**COG2 (Conserved oligomeric Golgi complex subunit 2) in Sus scrofa [F1RG46]**

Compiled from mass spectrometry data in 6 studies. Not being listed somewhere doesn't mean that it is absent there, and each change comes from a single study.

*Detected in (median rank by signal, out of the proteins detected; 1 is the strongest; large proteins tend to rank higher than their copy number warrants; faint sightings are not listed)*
  pancreas [no. 1900 of 6500 (2 studies, 1100 to 2800)]
  stomach fundus [no. 1600 of 2400 (1 study)]
  left ventricle [no. 2600 of 5000 (1 study)]
  pancreatic ductal organoids [no. 3500 of 8300 (1 study)]
  left atrium [no. 3000 of 5200 (1 study)]
  lung [no. 3800 of 6100 (1 study)]
  right atrium [no. 3600 of 5200 (1 study)]